Title: PDHB, Pyruvate dehydrogenase E1 component subunit beta, mitochondrial, Homo sapiens (entries 1 to 299 of 1198)

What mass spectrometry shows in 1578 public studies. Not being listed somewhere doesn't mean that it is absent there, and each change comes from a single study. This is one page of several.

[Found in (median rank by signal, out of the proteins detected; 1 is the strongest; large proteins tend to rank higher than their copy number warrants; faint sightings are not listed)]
left ventricle: no. 100 of 5000 (5 studies, 73 to 350)
intestine: no. 74 of 2600 (1 study)
heart left ventricle: no. 81 of 3100 (5 studies, 47 to 82)
kidney tubulointerstitium: no. 130 of 6800 (1 study)
occipital artery: no. 110 of 4200 (1 study)
right atrial appendage: no. 110 of 3900 (1 study)
left ventricle myocardium: no. 96 of 2700 (3 studies, 87 to 240)
interventricular septum: no. 140 of 5400 (1 study)
soleus muscle: no. 130 of 4700 (2 studies, 100 to 150)
left atrium: no. 140 of 5300 (1 study)
right atrium: no. 140 of 5200 (2 studies, 130 to 160)
sensorimotor cortex: no. 130 of 3200 (1 study)
cardiac microtissue: no. 130 of 3300 (1 study)
motor cortex: no. 130 of 3000 (1 study)
skeletal muscle fibers: no. 110 of 2200 (7 studies, 58 to 240)
NCI-H292 cells: no. 110 of 2000 (1 study)
middle temporal gyrus: no. 140 of 3200 (1 study)
right ventricle myocardium: no. 140 of 2600 (1 study)
temporal artery: no. 170 of 4200 (1 study)
hippocampal graft (Homo sapiens with Mus musculus): no. 240 of 7600 (1 study)
temporal cortex: no. 190 of 4800 (2 studies, 180 to 210)
dentate gyrus: no. 200 of 4900 (1 study)
heart: no. 150 of 2400 (6 studies, 90 to 180)
cardiac organoids: no. 230 of 5200 (2 studies, 140 to 310)
sperm: no. 160 of 2600 (9 studies, middle half 130 to 180)
myocardium: no. 170 of 2800 (1 study)
induced hepatocytes: no. 240 of 5900 (1 study)
iPSC-derived cardiomyocytes: no. 230 of 4600 (8 studies, middle half 180 to 400)
OV231 cells: no. 290 of 7200 (1 study)
proximal tubular epithelial cells: no. 280 of 6400 (1 study)
iPSC-derived cardiac cells: no. 290 of 6800 (1 study)
prefrontal cortex: no. 140 of 1600 (3 studies, 140 to 370)
left atrial appendage: no. 170 of 2200 (1 study)
hippocampus: no. 240 of 4100 (4 studies, 200 to 390)
bile duct: no. 260 of 4600 (1 study)
NCI-H660 cells: no. 370 of 9500 (1 study)
2-cell embryo: no. 320 of 6100 (1 study)
BT12 cells: no. 200 of 2400 (1 study)
iPSC-derived microglia: no. 280 of 4800 (4 studies, 200 to 900)
jejunal enterocytes: no. 320 of 6200 (1 study)
renal proximal tubular epithelial cells: no. 360 of 7500 (1 study)
kidney tubules: no. 290 of 5000 (1 study)
N/TERT-1 keratinocytes: no. 340 of 6900 (1 study)
skeletal muscle: no. 190 of 2100 (17 studies, middle half 160 to 270)
premotor cortex: no. 260 of 3700 (1 study)
skin tumor: no. 340 of 6500 (1 study)
retinal pigment epithelium: no. 360 of 7100 (1 study)
cerebral cortex: no. 330 of 5500 (5 studies, 260 to 370)
germinal vesicle oocytes: no. 350 of 6000 (1 study)
renal proximal tubular epithelial cells (Homo sapiens with BK polyomavirus): no. 390 of 7500 (1 study)
frontal cortex: no. 270 of 3500 (6 studies, 210 to 340)
trophectoderm-like cells: no. 440 of 8600 (1 study)
acute myeloid leukemia cells: no. 310 of 4300 (1 study)
KMS-34 cells: no. 320 of 4700 (1 study)
medulloblastoma: no. 420 of 7700 (2 studies, 360 to 470)
PSN1 cells: no. 450 of 8900 (1 study)
Merkel cell carcinoma xenograft tumor (Homo sapiens with Mus musculus): no. 490 of 11000 (1 study)
urothelial cells: no. 420 of 7500 (1 study)
myospheres: no. 240 of 2500 (1 study)
iPSC-derived astrocytes: no. 400 of 6800 (4 studies, 250 to 840)
induced neurons: no. 370 of 5900 (5 studies, 300 to 680)
KCNR cells: no. 460 of 8700 (1 study)
craniopharyngioma: no. 300 of 3600 (1 study)
oocytes: no. 220 of 1900 (1 study)
MEG-01 cells: no. 420 of 7300 (2 studies, 330 to 520)
urothelial cells (Homo sapiens with BK polyomavirus): no. 440 of 7500 (1 study)
entorhinal cortex: no. 350 of 4800 (1 study)
brown adipocytes: no. 280 of 3100 (1 study)
pluripotent stem cells: no. 380 of 5600 (1 study)
parietal cortex: no. 310 of 3700 (1 study)
Mast97 cells: no. 480 of 8700 (1 study)
HK-2 cells: no. 350 of 4600 (2 studies, 240 to 460)
stem cell-derived cardiomyocyte aggregates: no. 320 of 4000 (1 study)
HepAD38 cells: no. 340 of 4400 (1 study)
MAST109 cells: no. 480 of 8700 (1 study)
naive pluripotent stem cells: no. 340 of 4300 (1 study)
brainstem: no. 330 of 4000 (1 study)
brain: no. 350 of 4500 (4 studies, 200 to 520)
CA1 region of hippocampus: no. 380 of 5300 (1 study)
293T cells (Homo sapiens with Severe acute respiratory syndrome coronavirus 2): no. 450 of 7600 (1 study)
kidney: no. 270 of 2700 (10 studies, middle half 230 to 320)
LP-1 cells: no. 470 of 8100 (1 study)
adipocytes: no. 320 of 3700 (2 studies, 280 to 360)
iPSC-derived dopaminergic neurons: no. 490 of 8800 (1 study)
jejunal enteroids: no. 430 of 6700 (1 study)
occipital cortex: no. 330 of 3800 (1 study)
LX-2 cells: no. 460 of 7300 (2 studies, 250 to 660)
KURAMOCHI cells: no. 380 of 5100 (1 study)
substantia nigra: no. 310 of 3200 (4 studies, 250 to 330)
PEO1 cells: no. 430 of 6300 (1 study)
valve interstitial cells: no. 470 of 7600 (1 study)
SW1463 cells: no. 500 of 8600 (1 study)
type 1 skeletal muscle fibers: no. 240 of 1900 (1 study)
OVSAHO cells: no. 390 of 5000 (1 study)
medulloblastoma tumor: no. 500 of 8300 (1 study)
muscle-tendon tissue: no. 300 of 3000 (1 study)
bladder cancer cell lines: no. 390 of 4900 (1 study)
HEK293 Flp-In cells: no. 510 of 8400 (1 study)
type 2 skeletal muscle fibers: no. 240 of 1900 (1 study)
lung microvascular endothelial cells: no. 380 of 4600 (1 study)
1411H cells: no. 260 of 2100 (1 study)
mammary epithelial and breast cancer cell lines: no. 370 of 4300 (1 study)
T47D cells: no. 370 of 4300 (8 studies, middle half 280 to 640)
jejunal mucosa: no. 460 of 6400 (1 study)
lymphoma cell lines: no. 550 of 9100 (1 study)
pheochromocytoma cells: no. 350 of 3600 (1 study)
amygdala: no. 240 of 1700 (1 study)
Ewing sarcoma xenograft tumors (Homo sapiens with Mus musculus): no. 430 of 5600 (1 study)
peripheral blood leukemia cells: no. 440 of 5600 (3 studies, 390 to 590)
perirhinal cortex: no. 410 of 4900 (1 study)
AML cells: no. 460 of 6000 (3 studies, 380 to 580)
chronic lymphocytic leukemia cells: no. 370 of 3800 (3 studies, 210 to 530)
kidney cortex: no. 410 of 4600 (2 studies, 220 to 600)
Huh7 cells (Homo sapiens with Severe acute respiratory syndrome coronavirus 2): no. 460 of 5900 (2 studies, 390 to 530)
AML blasts: no. 450 of 5800 (2 studies, 280 to 630)
LS180 cells: no. 630 of 11000 (1 study)
BT-20 cells: no. 470 of 6000 (2 studies, 460 to 480)
breast cell lines: no. 290 of 2300 (1 study)
mobilized peripheral blood CD34+ cells: no. 550 of 8300 (1 study)
SiHa cells (Homo sapiens with Human papillomavirus type 16): no. 380 of 3900 (1 study)
iPSC-derived endothelial cells: no. 500 of 6700 (1 study)
LGG275 astrocytoma cells: no. 450 of 5300 (1 study)
LNCaP cells: no. 430 of 5000 (8 studies, middle half 380 to 550)
peripheral blood AML blasts: no. 460 of 5500 (1 study)
iPSC-derived neurons: no. 510 of 6800 (6 studies, 200 to 650)
thoracic aorta: no. 510 of 6800 (1 study)
LM3 cells: no. 450 of 5300 (1 study)
MDA-MB-415 cells: no. 400 of 4000 (1 study)
Hs 578T cells: no. 480 of 5800 (1 study)
dorsolateral prefrontal cortex: no. 330 of 2800 (1 study)
liver spheroids: no. 380 of 3700 (2 studies, 290 to 480)
cerebellum: no. 380 of 3700 (5 studies, 170 to 560)
bone marrow plasma cells: no. 440 of 4900 (2 studies, 420 to 460)
blastocyst: no. 480 of 5800 (1 study)
SF188 cells: no. 330 of 2800 (1 study)
VCaP cells: no. 500 of 6300 (2 studies, 320 to 680)
glioblastoma stem cells: no. 350 of 2900 (2 studies, 180 to 510)
telencephalic organoids: no. 490 of 5900 (1 study)
TEX cells: no. 530 of 6800 (1 study)
OVCAR-3 cells: no. 550 of 7300 (3 studies, 340 to 990)
CD4+CCR6+ T cells: no. 460 of 5000 (1 study)
TT cells: no. 580 of 8100 (1 study)
Caco-2 cells (Homo sapiens with Severe acute respiratory syndrome coronavirus 2): no. 460 of 5100 (4 studies, 390 to 540)
olfactory bulb: no. 360 of 3000 (2 studies, 280 to 440)
induced pluripotent stem cells: no. 540 of 7000 (20 studies, middle half 480 to 640)
QBI-293 cells: no. 540 of 7000 (1 study)
OPM-2 cells: no. 590 of 8100 (1 study)
293T cells: no. 480 of 5400 (2 studies, 410 to 550)
pancreatic cancer cells: no. 520 of 6300 (3 studies, 210 to 1700)
colorectal cancer organoids: no. 450 of 4600 (4 studies, 230 to 620)
RPMI-8226 cells: no. 470 of 4900 (3 studies, 450 to 480)
HEK293A cells: no. 440 of 4400 (1 study)
HMC3 cells: no. 600 of 8100 (2 studies, 560 to 640)
MDA-MB-435 cells: no. 300 of 2000 (1 study)
ChiPS4 cells: no. 420 of 3900 (1 study)
HCA2 fibroblasts: no. 300 of 2000 (1 study)
pancreatic neuroendocrine neoplasm: no. 570 of 7000 (1 study)
leukemic stem/progenitor cells: no. 600 of 7800 (1 study)
KM12C cells: no. 560 of 6800 (1 study)
NCI-H929 cells: no. 640 of 8500 (1 study)
D283 Med cells: no. 680 of 9600 (1 study)
QH cells: no. 420 of 3500 (1 study)
GP2d cells: no. 560 of 6200 (1 study)
iPSC-derived macrophages: no. 480 of 4500 (4 studies, 190 to 680)
hepatocyte-like cells: no. 410 of 3300 (1 study)
embryonic stem cells: no. 600 of 7100 (6 studies, 330 to 2000)
temporal lobe: no. 440 of 3800 (1 study)
memory T cells: no. 540 of 5500 (1 study)
A549-hACE2 cells: no. 590 of 6700 (1 study)
HEK293T cells: no. 500 of 4700 (50 studies, middle half 380 to 720)
C-28/I2 cells: no. 450 of 3800 (1 study)
neurons: no. 550 of 5800 (1 study)
tubulointerstitium: no. 260 of 1300 (1 study)
tumor: no. 580 of 6200 (1 study)
A2780 cells: no. 580 of 6100 (4 studies, 240 to 730)
choroid plexus organoids: no. 580 of 6300 (1 study)
Calu-3 cells: no. 640 of 7400 (2 studies, 350 to 930)
olfactory neuroepithelial cells: no. 400 of 2900 (1 study)
ME-1 cells: no. 570 of 5800 (1 study)
HepaRG cells: no. 350 of 2200 (3 studies, 300 to 360)
neural stem cells: no. 690 of 8400 (2 studies, 600 to 780)
A431 cells: no. 590 of 6200 (4 studies, 440 to 1500)
HEK293T cells (Homo sapiens with Severe acute respiratory syndrome coronavirus 2): no. 550 of 5200 (1 study)
cancer cell lines: no. 630 of 6900 (2 studies, 520 to 740)
DKFZ-BT66 cells: no. 570 of 5700 (1 study)
HCC1937 cells: no. 480 of 4100 (1 study)
granulosa cells: no. 480 of 4000 (4 studies, 320 to 820)
HepG2 cells: no. 590 of 5800 (21 studies, middle half 490 to 750)
Expi293F cells: no. 450 of 3400 (1 study)
22Rv1 cells: no. 550 of 5100 (9 studies, middle half 390 to 1100)
SK-MEL-28 cells: no. 640 of 7000 (2 studies, 600 to 690)
H292 cells: no. 320 of 1700 (1 study)
placental villi: no. 440 of 3200 (1 study)
RH36 cells: no. 510 of 4300 (1 study)
retina: no. 500 of 4100 (2 studies, 440 to 560)
A549-hACE2 cells (Homo sapiens with Severe acute respiratory syndrome coronavirus 2): no. 640 of 6700 (1 study)
cerebral organoids: no. 570 of 5400 (9 studies, middle half 390 to 730)
LS1034 cells: no. 690 of 7900 (1 study)
glioblastoma tumor: no. 440 of 3100 (1 study)
LOUCY cells: no. 480 of 3600 (1 study)
KYSE-270 cells: no. 720 of 8300 (1 study)
diffuse intrinsic pontine glioma cells: no. 400 of 2600 (1 study)
Huh7 cells: no. 660 of 7000 (12 studies, middle half 510 to 800)
Hep3B2.1-7 cells: no. 640 of 6600 (1 study)
neural progenitor cells: no. 500 of 4000 (6 studies, 250 to 810)
double-positive cells: no. 600 of 5800 (1 study)
Huh7 cells (Homo sapiens with MERS coronavirus): no. 660 of 6900 (1 study)
HBLAK cells: no. 390 of 2400 (1 study)
LUHMES cells: no. 550 of 4700 (2 studies, 420 to 680)
Purkinje cells: no. 470 of 3400 (1 study)
thyroid gland: no. 510 of 4000 (3 studies, 410 to 560)
hepatic progenitor cells: no. 470 of 3400 (1 study)
monocyte-derived mature dendritic cells: no. 500 of 3900 (1 study)
skin-derived mast cells: no. 520 of 4100 (1 study)
differentiated neural progenitor cells: no. 620 of 5900 (1 study)
HFFF2 cells: no. 660 of 6700 (1 study)
low-grade serous ovarian carcinoma cell lines: no. 600 of 5500 (1 study)
LNCaP-abl cells: no. 350 of 1900 (1 study)
amniotic fluid cells: no. 420 of 2700 (1 study)
CaOV3 cells: no. 580 of 5000 (1 study)
HFFF-TERT fibroblasts (Homo sapiens with Human betaherpesvirus 5): no. 680 of 7000 (2 studies, 600 to 760)
iPSC-derived midbrain dopaminergic neurons: no. 670 of 6800 (2 studies, 650 to 700)
pancreas: no. 560 of 4500 (5 studies, 520 to 910)
medulla oblongata: no. 440 of 2900 (1 study)
pancreatic duct-like organoids: no. 590 of 5200 (2 studies, 470 to 710)
AMO-1 cells: no. 520 of 3900 (2 studies, 390 to 650)
iPSC-derived podocytes: no. 480 of 3400 (1 study)
IGROV1 cells: no. 600 of 5200 (1 study)
naive T cells: no. 610 of 5400 (1 study)
paraganglioma: no. 490 of 3500 (1 study)
tumor-associated macrophages: no. 570 of 4700 (2 studies, 530 to 610)
astrocytes (Homo sapiens with Human immunodeficiency virus 1 with Severe acute respiratory syndrome coronavirus 2): no. 620 of 5600 (1 study)
Caco-2 cells: no. 560 of 4500 (7 studies, 390 to 830)
osteosarcoma cells: no. 700 of 7100 (1 study)
T-REx-293 cells: no. 700 of 7100 (2 studies, 700 to 710)
glioma stem cells: no. 700 of 7000 (3 studies, 530 to 1000)
HEK293 cells: no. 620 of 5400 (53 studies, middle half 540 to 780)
cancer-associated fibroblasts: no. 690 of 6700 (2 studies, 670 to 710)
OV81.2 cells: no. 710 of 7200 (1 study)
WaGa cells (Homo sapiens with Merkel cell polyomavirus): no. 540 of 4200 (1 study)
synovial membrane: no. 700 of 7000 (1 study)
HFF-1 cells (Homo sapiens with Human betaherpesvirus 5): no. 600 of 5100 (1 study)
iris: no. 440 of 2800 (1 study)
liver metastasis: no. 710 of 7000 (1 study)
CuFi-5 cells: no. 520 of 3700 (1 study)
SW480 cells: no. 680 of 6500 (9 studies, middle half 440 to 790)
U251 cells: no. 630 of 5400 (3 studies, 420 to 1200)
VL-17A cells: no. 670 of 6100 (1 study)
A549 cells (Homo sapiens with Human adenovirus C serotype 5): no. 640 of 5600 (1 study)
Calu-3 cells (Homo sapiens with Severe acute respiratory syndrome coronavirus 2): no. 740 of 7400 (4 studies, 490 to 980)
exocrine pancreas: no. 650 of 5800 (2 studies, 530 to 780)
CD34+ bone marrow cells: no. 550 of 4100 (1 study)
A549 cells (Homo sapiens with Simian adenovirus Y25 with Severe acute respiratory syndrome coronavirus 2): no. 690 of 6400 (1 study)
honeycomb cyst airway: no. 510 of 3500 (1 study)
monocyte-derived mature dendritic cells (Homo sapiens with Human alphaherpesvirus 2): no. 540 of 3900 (1 study)
monocyte-derived mature dendritic cells (Homo sapiens with Human alphaherpesvirus 1): no. 540 of 3900 (1 study)
WM239A cells: no. 740 of 7200 (1 study)
HFFF2 cells (Homo sapiens with Human betaherpesvirus 5): no. 720 of 6800 (1 study)
NALM-6 cells: no. 790 of 8100 (1 study)
HMy2.C1R cells: no. 770 of 7700 (1 study)
high-grade glioma: no. 520 of 3500 (2 studies, 450 to 580)
HAP1 cells: no. 740 of 7000 (12 studies, middle half 590 to 820)
LS174T cells: no. 610 of 4700 (2 studies, 560 to 650)
iPSC-derived cortical neurons: no. 650 of 5500 (2 studies, 340 to 960)
CD4+ T cells: no. 630 of 5200 (4 studies, 560 to 850)
NCI-H23 cells: no. 650 of 5400 (2 studies, 230 to 1100)
cerebellar cortex: no. 340 of 1500 (1 study)
SNU-423 cells: no. 720 of 6600 (1 study)
Huh1 cells: no. 680 of 5900 (2 studies, 630 to 740)
urinary bladder: no. 500 of 3100 (2 studies, 390 to 600)
NB4 cells: no. 630 of 4900 (2 studies, 550 to 710)
KG-1 cells: no. 700 of 6000 (1 study)
B cells: no. 480 of 2900 (3 studies, 440 to 3900)
1321N1 cells: no. 940 of 11000 (1 study)
aortic smooth muscle cells: no. 660 of 5300 (1 study)
A1847 cells: no. 600 of 4400 (1 study)
cultured cancer cells: no. 830 of 8300 (1 study)
SH-SY5Y cells: no. 770 of 7100 (15 studies, middle half 620 to 1100)
naive B cells: no. 520 of 3300 (2 studies, 470 to 570)
fibroblasts (Homo sapiens with human cytomegalovirus): no. 740 of 6600 (1 study)
KM12SM cells: no. 740 of 6700 (1 study)
MelJuSo cells: no. 650 of 5000 (2 studies, 580 to 710)
SW480 and SW620 cells: no. 550 of 3700 (1 study)
trophoblast stem cells: no. 660 of 5200 (2 studies, 540 to 780)
CD4+ CAR-T cells: no. 660 of 5100 (1 study)
SK-N-SH cells (Homo sapiens with Severe acute respiratory syndrome coronavirus 2): no. 630 of 4600 (1 study)
HSMM-C3 cells: no. 590 of 4100 (1 study)
pancreatic cancer cell lines: no. 550 of 3500 (1 study)
MM.1S cells: no. 700 of 5600 (8 studies, middle half 630 to 800)
astrocytes (Homo sapiens with Severe acute respiratory syndrome coronavirus 2): no. 690 of 5600 (1 study)
ERα-CALUX cells: no. 640 of 4700 (1 study)
NCI-H1975 cells: no. 690 of 5500 (2 studies, 510 to 870)
iPSC-derived neural cells: no. 850 of 8300 (1 study)
MDA-MB-468 cells: no. 700 of 5600 (5 studies, 580 to 900)
hCMEC/D3 cells: no. 690 of 5500 (2 studies, 480 to 910)
mature monocyte-derived dendritic cells: no. 580 of 3800 (1 study)
SK-N-SH cells: no. 540 of 3300 (1 study)
giant cell tumor of bone cells: no. 790 of 7000 (1 study)
A549 cells (Homo sapiens with Influenza A virus): no. 790 of 7100 (4 studies, 630 to 930)